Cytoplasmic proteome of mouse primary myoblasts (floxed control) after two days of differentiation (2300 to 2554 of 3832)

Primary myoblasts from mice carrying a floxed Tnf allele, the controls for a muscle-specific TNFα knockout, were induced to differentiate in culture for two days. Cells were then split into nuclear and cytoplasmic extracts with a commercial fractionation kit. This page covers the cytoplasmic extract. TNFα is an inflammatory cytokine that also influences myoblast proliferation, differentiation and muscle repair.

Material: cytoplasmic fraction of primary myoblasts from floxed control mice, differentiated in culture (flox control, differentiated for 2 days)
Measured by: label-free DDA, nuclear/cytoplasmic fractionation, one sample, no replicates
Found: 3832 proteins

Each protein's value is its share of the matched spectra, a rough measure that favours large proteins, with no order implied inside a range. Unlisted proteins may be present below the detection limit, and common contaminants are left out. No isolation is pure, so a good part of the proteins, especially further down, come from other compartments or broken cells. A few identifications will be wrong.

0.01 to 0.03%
gene	protein_name	known_location
AA414768	Expressed sequence AA414768	
Aamdc	Mth938 domain-containing protein	cytoplasm
Abhd4	(Lyso)-N-acylphosphatidylethanolamine lipase	
Abracl	Costars family protein ABRACL	
Acox1	Peroxisomal acyl-coenzyme A oxidase 1	peroxisome
Acsf3	Malonate--CoA ligase ACSF3, mitochondrial	mitochondrion
Actn2	Alpha-actinin-2	cytoplasm and myofibril
Actr1b	Beta-centractin	cytoplasm and cytoskeleton
Ado	2-aminoethanethiol dioxygenase	
Adss2	Adenylosuccinate synthetase isozyme 2	cytoplasm and mitochondrion
Akap11	A kinase anchor protein 11	
Akt2	RAC-beta serine/threonine-protein kinase	cytoplasm and nucleus
Alcam	CD166 antigen	cell membrane and cell projection
Aldh5a1	Succinate-semialdehyde dehydrogenase, mitochondrial	mitochondrion
Ankle2	Ankyrin repeat and LEM domain-containing protein 2	endoplasmic reticulum
Ankrd13a	Ankyrin repeat domain-containing protein 13A	cell membrane and late endosome
Ap3s1	AP-3 complex subunit sigma-1	Golgi and cytoplasmic vesicle membrane
Apobec2	C->U-editing enzyme APOBEC-2	
Apoo	MICOS complex subunit Mic26	mitochondrion and endoplasmic reticulum
Arfgef1	Brefeldin A-inhibited guanine nucleotide-exchange protein 1	cytoplasm and perinuclear region
Arhgef25	Rho guanine nucleotide exchange factor 25	cytoplasm and myofibril
Atad1	Outer mitochondrial transmembrane helix translocase	mitochondrion and peroxisome
Atp11a	Phospholipid-transporting ATPase IH	cell membrane and early endosome
Atp13a3	Polyamine-transporting ATPase 13A3	recycling endosome membrane and early endosome membrane
Atp1a2	Sodium/potassium-transporting ATPase subunit alpha-2	membrane and cell membrane
Atp1b1	Sodium/potassium-transporting ATPase subunit beta-1	cell membrane and apical cell membrane
Atp2c1	Calcium-transporting ATPase type 2C member 1	Golgi
Atp5mk	ATP synthase F(0) complex subunit k, mitochondrial	mitochondrion
Atp7a	Copper-transporting ATPase 1	Golgi and cell membrane
Atp9b	Probable phospholipid-transporting ATPase IIB	Golgi
Atpaf2	ATP synthase mitochondrial F1 complex assembly factor 2	mitochondrion
Aup1	Lipid droplet-regulating VLDL assembly factor AUP1	endoplasmic reticulum and lipid droplet
Axl	Tyrosine-protein kinase receptor UFO	cell membrane
Bag1	BAG family molecular chaperone regulator 1	nucleus and cytoplasm
Bcar1	Breast cancer anti-estrogen resistance protein 1	cell junction and focal adhesion
Bcl2l13	Bcl-2-like protein 13	mitochondrion
Bnip1	Vesicle transport protein SEC20	endoplasmic reticulum and mitochondrion
Bola2	BolA-like protein 2	cytoplasm and nucleus
Brcc3	Lys-63-specific deubiquitinase BRCC36	nucleus and cytoplasm
Brk1	Protein BRICK1	cytoplasm and cytoskeleton
Brox	BRO1 domain-containing protein BROX	nucleus
Btf3	Transcription factor BTF3	cytoplasm and nucleus
Casp6	Caspase-6	cytoplasm and nucleus
Cavin3	Caveolae-associated protein 3	cytoplasm and cytosol
Ccdc88a	Girdin	cell membrane and cytoplasm
Ccn3	CCN family member 3	secreted and cytoplasm
Cd93	Complement component C1q receptor	cell membrane
Cdk1	Cyclin-dependent kinase 1	nucleus and cytoplasm
Cdk2	Cyclin-dependent kinase 2	cytoplasm and cytoskeleton
Cfap36	Cilia- and flagella-associated protein 36	nucleus and cytoplasm
Chrna1	Acetylcholine receptor subunit alpha	postsynaptic cell membrane and cell membrane
Ciao1	Probable cytosolic iron-sulfur protein assembly protein CIAO1	cytoplasm
Cisd1	CDGSH iron-sulfur domain-containing protein 1	mitochondrion
Clcn7	H(+)/Cl(-) exchange transporter 7	lysosome
Clip2	CAP-Gly domain-containing linker protein 2	cytoplasm and cytoskeleton
Clptm1l	Lipid scramblase CLPTM1L	endoplasmic reticulum
Clybl	Citramalyl-CoA lyase, mitochondrial	mitochondrion
Cnn1	Calponin-1	
Coasy	Bifunctional coenzyme A synthase	cytoplasm and mitochondrion
Comp	Cartilage oligomeric matrix protein	secreted and extracellular space
Coq7	NADPH-dependent 3-demethoxyubiquinone 3-hydroxylase, mitochondrial	mitochondrion
Cox17	Cytochrome c oxidase copper chaperone	mitochondrion and cytoplasm
Cpq	Carboxypeptidase Q	endoplasmic reticulum and Golgi
Cr1l	Complement component receptor 1-like protein	membrane
Creg1	Protein CREG1	secreted
Csnk2b	Casein kinase II subunit beta	nucleus
Csrp2	Cysteine and glycine-rich protein 2	nucleus
Ctsc	Dipeptidyl peptidase 1	lysosome
Ctsh	Pro-cathepsin H	lysosome
Dag1	Dystroglycan 1	secreted and extracellular space
Dctn3	Dynactin subunit 3	cytoplasm and cytoskeleton
Derl2	Derlin-2	endoplasmic reticulum
Dis3	Exosome complex exonuclease RRP44	cytoplasm and nucleus
Dnajc8	DnaJ homolog subfamily C member 8	nucleus
Dpy19l1	Protein C-mannosyl-transferase DPY19L1	endoplasmic reticulum
Dynll1	Dynein light chain 1, cytoplasmic	cytoplasm and cytoskeleton
Ecm1	Extracellular matrix protein 1	secreted and extracellular space
Efemp1	EGF-containing fibulin-like extracellular matrix protein 1	secreted and extracellular space
Elmo2	Engulfment and cell motility protein 2	cytoplasm and cytosol
Emc2	ER membrane protein complex subunit 2	endoplasmic reticulum
Eml3	Echinoderm microtubule-associated protein-like 3	cytoplasm and cytoskeleton
Entpd2	Ectonucleoside triphosphate diphosphohydrolase 2	cell membrane
Ephb2	Ephrin type-B receptor 2	cell membrane and cell projection
Ewsr1	RNA-binding protein EWS	nucleus and cytoplasm
Exoc3	Exocyst complex component 3	cytoplasm and perinuclear region
Fam177a1	Protein FAM177A1	
Fam20b	Glycosaminoglycan xylosylkinase	Golgi
Fam3c	Protein FAM3C	secreted and cytoplasmic vesicle
Fam98b	Protein FAM98B	nucleus and cytoplasm
Fas	Tumor necrosis factor receptor superfamily member 6	cell membrane and membrane raft
Fcsk	L-fucose kinase	
Fgfr1	Fibroblast growth factor receptor 1	cell membrane and nucleus
Fkbp14	Peptidyl-prolyl cis-trans isomerase FKBP14	endoplasmic reticulum
Frmd8	FERM domain-containing protein 8	cytoplasm and cytosol
Gamt	Guanidinoacetate N-methyltransferase	cell projection and microvillus
Gfer	FAD-linked sulfhydryl oxidase ALR	mitochondrion
Glrx	Glutaredoxin-1	cytoplasm
Gnaq	Guanine nucleotide-binding protein G(q) subunit alpha	cell membrane and Golgi
Gnpnat1	Glucosamine 6-phosphate N-acetyltransferase	Golgi and endosome membrane
Gpc6	Glypican-6	cell membrane and secreted
Gpnmb	Transmembrane glycoprotein NMB	cell membrane and melanosome membrane
Gpsm1	G-protein-signaling modulator 1	cytoplasm and cytosol
Gpx8	Probable glutathione peroxidase 8	membrane
Hexim1	Protein HEXIM1	nucleus and cytoplasm
Hmbs	Porphobilinogen deaminase	cytoplasm and cytosol
Hnrnpab	Heterogeneous nuclear ribonucleoprotein A/B	nucleus and cytoplasm
Hnrnpd	Heterogeneous nuclear ribonucleoprotein D0	nucleus and cytoplasm
Hnrnpll	Heterogeneous nuclear ribonucleoprotein L-like	
Hspb7	Heat shock protein beta-7	cytoplasm and nucleus
Ifi47	GTP-binding protein	
Igtp	Immunity-related GTPase family M protein 3	endoplasmic reticulum and cytoplasmic vesicle membrane
Il1rn	Interleukin-1 receptor antagonist protein	secreted and cytoplasm
Ilvbl	2-hydroxyacyl-CoA lyase 2	endoplasmic reticulum
Impdh1	Inosine-5'-monophosphate dehydrogenase 1	cytoplasm and nucleus
Ipo8	Importin-8	cytoplasm and nucleus
Irf2bp2	Interferon regulatory factor 2-binding protein 2	cytoplasm and nucleus
Itga2	Integrin alpha-2	membrane
Itga6	Integrin alpha-6	cell membrane
Jpt1	Jupiter microtubule associated homolog 1	nucleus and cytoplasm
Kctd17	Potassium channel tetramerisation domain containing 17	
Lcmt1	Leucine carboxyl methyltransferase 1	
Lin7c	Protein lin-7 homolog C	cell membrane and basolateral cell membrane
Lpgat1	Acyl-CoA:lysophosphatidylglycerol acyltransferase 1	endoplasmic reticulum
Lrrc32	Transforming growth factor beta activator LRRC32	cell membrane and cell surface
Lrrc57	Leucine-rich repeat-containing protein 57	membrane
Lrrn1	Leucine-rich repeat neuronal protein 1	membrane
Ltn1	E3 ubiquitin-protein ligase listerin	cytoplasm and cytosol
Lxn	Latexin	cytoplasm
Lyplal1	Lysophospholipase-like protein 1	cytoplasm and cytosol
Manba	Beta-mannosidase	lysosome
Mmp13	Collagenase 3	secreted and extracellular space
Mrpl15	Large ribosomal subunit protein uL15m	mitochondrion
Mrpl21	Large ribosomal subunit protein bL21m	mitochondrion
Mrpl50	Large ribosomal subunit protein mL50	mitochondrion
Mtarc2	Mitochondrial amidoxime reducing component 2	mitochondrion and peroxisome
Mtr	Methionine synthase	cytoplasm
Mybph	Myosin-binding protein H	
Mycbp	c-Myc-binding protein	cytoplasm and nucleus
Myo18a	Unconventional myosin-XVIIIa	Golgi and cytoplasm
Nasp	Nuclear autoantigenic sperm protein	cytoplasm and nucleus
Ncbp1	Nuclear cap-binding protein subunit 1	nucleus and cytoplasm
Ndufa13	NADH dehydrogenase [ubiquinone] 1 alpha subcomplex subunit 13	mitochondrion and nucleus
Ndufb7	NADH dehydrogenase [ubiquinone] 1 beta subcomplex subunit 7	mitochondrion
Ndufs5	NADH dehydrogenase [ubiquinone] iron-sulfur protein 5	mitochondrion
Nectin2	Nectin-2	cell membrane
Nedd4l	E3 ubiquitin-protein ligase NEDD4-like	cytoplasm and Golgi
Nemf	Ribosome quality control complex subunit NEMF	cytoplasm and cytosol
Ngfr	Tumor necrosis factor receptor superfamily member 16	cell membrane and cytoplasm
Nnmt	Nicotinamide N-methyltransferase	cytoplasm
Nob1	RNA-binding protein NOB1	nucleus
Npc2	NPC intracellular cholesterol transporter 2	secreted and endoplasmic reticulum
Nradd	Death domain-containing membrane protein NRADD	cell membrane and nucleus
Nt5c3b	7-methylguanosine phosphate-specific 5'-nucleotidase	cytoplasm
Odr4	Protein odr-4 homolog	membrane
Oxr1	Oxidation resistance protein 1	mitochondrion and nucleus
Pak1	Serine/threonine-protein kinase PAK 1	cytoplasm and cell junction
Pald1	Paladin	cytoplasm and cytosol
Pals2	Protein PALS2	membrane
Pcdhgc3	Protocadherin gamma-C3	
Pde4d	3',5'-cyclic-AMP phosphodiesterase 4D	cytoplasm and membrane
Pdpk1	3-phosphoinositide-dependent protein kinase 1	cytoplasm and nucleus
Pex11b	Peroxisomal membrane protein 11B	peroxisome
Pex14	Peroxisomal membrane protein PEX14	peroxisome
Pfdn4	Prefoldin subunit 4	
Pgam5	Serine/threonine-protein phosphatase PGAM5, mitochondrial	mitochondrion
Pi4kb	Phosphatidylinositol 4-kinase beta	endomembrane system and mitochondrion
Pip4k2c	Phosphatidylinositol 5-phosphate 4-kinase type-2 gamma	endoplasmic reticulum and cytoplasm
Pnpt1	Polyribonucleotide nucleotidyltransferase 1, mitochondrial	cytoplasm and mitochondrion
Ppcs	Phosphopantothenate--cysteine ligase	
Ppp1ca	Serine/threonine-protein phosphatase PP1-alpha catalytic subunit	cytoplasm and nucleus
Ppp1r21	Protein phosphatase 1 regulatory subunit 21	early endosome
Ppp2r5e	Serine/threonine-protein phosphatase 2A 56 kDa regulatory subunit epsilon isoform	cytoplasm
Ppp3cb	Serine/threonine-protein phosphatase 2B catalytic subunit beta isoform	cytoplasm
Prkacb	cAMP-dependent protein kinase catalytic subunit beta	cytoplasm and cell membrane
Prorsd1	Prolyl-tRNA synthetase associated domain-containing protein 1	
Pros1	Vitamin K-dependent protein S	secreted
Ptgr2	Prostaglandin reductase 2	cytoplasm
Ptp4a2	Protein tyrosine phosphatase type IVA 2	cell membrane and early endosome
Pttg1ip	Pituitary tumor-transforming gene 1 protein-interacting protein	cell membrane and cytoplasm
Rab33b	Ras-related protein Rab-33B	Golgi and preautophagosomal structure membrane
Rab3a	Ras-related protein Rab-3A	cytoplasm and cytosol
Rab5a	Ras-related protein Rab-5A	cell membrane and early endosome membrane
Rars2	Probable arginine--tRNA ligase, mitochondrial	mitochondrion
Rbbp9	Serine hydrolase RBBP9	
Rdh10	Retinol dehydrogenase 10	microsome membrane and endoplasmic reticulum
Reck	Reversion-inducing cysteine-rich protein with Kazal motifs	cell membrane
Rhbdf1	Inactive rhomboid protein 1	endoplasmic reticulum and Golgi
Rnf114	E3 ubiquitin-protein ligase RNF114	cytoplasm and nucleus
Rpl36a	Large ribosomal subunit protein eL42	cytoplasm
Rps26	Small ribosomal subunit protein eS26	cytoplasm and cytosol
S100a10	Protein S100-A10	
Scfd2	Sec1 family domain-containing protein 2	
Scrib	Protein scribble homolog	cell membrane and cell junction
Scrn3	Secernin-3	
Sdhc	Succinate dehydrogenase cytochrome b560 subunit, mitochondrial	mitochondrion
Sec11a	Signal peptidase complex catalytic subunit SEC11A	endoplasmic reticulum
Sec62	Translocation protein SEC62	endoplasmic reticulum
Serpine1	Plasminogen activator inhibitor 1	secreted
Sf1	Splicing factor 1	nucleus
Sh3pxd2a	SH3 and PX domain-containing protein 2A	cytoplasm and cell projection
Shmt1	Serine hydroxymethyltransferase, cytosolic	cytoplasm
Slc1a5	Neutral amino acid transporter B(0)	cell membrane and melanosome
Slc25a22	Mitochondrial glutamate carrier 1	mitochondrion
Slc35b2	Adenosine 3'-phospho 5'-phosphosulfate transporter 1	Golgi
Slirp	SRA stem-loop-interacting RNA-binding protein, mitochondrial	mitochondrion and nucleus
Smpdl3a	Cyclic GMP-AMP phosphodiesterase SMPDL3A	secreted
Srrt	Serrate RNA effector molecule homolog	nucleus and nucleoplasm
Stat6	Signal transducer and transcription activator 6	cytoplasm and nucleus
Stx8	Syntaxin-8	membrane
Tab1	TGF-beta-activated kinase 1 and MAP3K7-binding protein 1	cytoplasm and cytosol
Tars2	Threonine--tRNA ligase, mitochondrial	mitochondrion
Tbc1d10b	TBC1 domain family member 10B	cytoplasm
Tbce	Tubulin-specific chaperone E	cytoplasm and cytoskeleton
Tcf25	Ribosome quality control complex subunit TCF25	nucleus and cytoplasm
Tgfbr3	Transforming growth factor beta receptor type 3	cell membrane and secreted
Thumpd3	tRNA (guanine(6)-N(2))-methyltransferase THUMP3	cytoplasm
Timm9	Mitochondrial import inner membrane translocase subunit Tim9	mitochondrion
Tjap1	Tight junction-associated protein 1	Golgi and cell junction
Tjp2	Tight junction protein 2	cell junction and adherens junction
Tmed3	Transmembrane emp24 domain-containing protein 3	endoplasmic reticulum and Golgi
Tmem9b	Transmembrane protein 9B	lysosome and early endosome membrane
Tmx2	Thioredoxin-related transmembrane protein 2	endoplasmic reticulum and mitochondrion
Tnni1	Troponin I, slow skeletal muscle	
Tnnt3	Troponin T, fast skeletal muscle	
Tomm40	Mitochondrial import receptor subunit TOM40 homolog	mitochondrion
Tor1b	Torsin-1B	endoplasmic reticulum and nucleus
Tprg1l	Tumor protein p63-regulated gene 1-like protein	cytoplasmic vesicle and secretory vesicle
Tradd	Tumor necrosis factor receptor type 1-associated DEATH domain protein	nucleus and cytoplasm
Trappc13	Trafficking protein particle complex subunit 13	
Trim54	Tripartite motif-containing protein 54	cytoplasm and cytoskeleton
Trim55	Tripartite motif-containing 55	nucleus and cytoplasm
Trmt1	tRNA (guanine(26)-N(2))-dimethyltransferase	mitochondrion and nucleus
Trmt2a	tRNA (uracil-5-)-methyltransferase homolog A	cytoplasm and cytosol
Tsc2	Tuberin	lysosome and cytoplasm
Tsc22d2	TSC22 domain family protein 2	
Tspan6	Tetraspanin-6	membrane
Tuba1c	Tubulin alpha-1C chain	cytoplasm and cytoskeleton
Tulp3	Tubby-related protein 3	nucleus and cell membrane
Txlna	Alpha-taxilin	
Txndc17	Thioredoxin domain-containing protein 17	cytoplasm
Ube2m	NEDD8-conjugating enzyme Ubc12	
Ube2v2	Ubiquitin-conjugating enzyme E2 variant 2	
Ubqln1	Ubiquilin-1	nucleus and cytoplasm
Vac14	Protein VAC14 homolog	endosome membrane and microsome membrane
Vasn	Vasorin	membrane
Vps16	Vacuolar protein sorting-associated protein 16 homolog	late endosome membrane and lysosome
Vps52	Vacuolar protein sorting-associated protein 52 homolog	Golgi and endosome membrane
Vps53	Vacuolar protein sorting-associated protein 53 homolog	Golgi and endosome membrane
Vta1	Vacuolar protein sorting-associated protein VTA1 homolog	cytoplasm and endosome membrane
Xrcc5	X-ray repair cross-complementing protein 5	nucleus and nucleolus
Xrn1	5'-3' exoribonuclease 1	cytoplasm
Xxylt1	Xyloside xylosyltransferase 1	endoplasmic reticulum
Yipf3	Protein YIPF3	cell membrane and Golgi
Zc3hav1	Zinc finger CCCH-type antiviral protein 1	cytoplasm and nucleus
Zfp36l2	mRNA decay activator protein ZFP36L2	nucleus and cytoplasm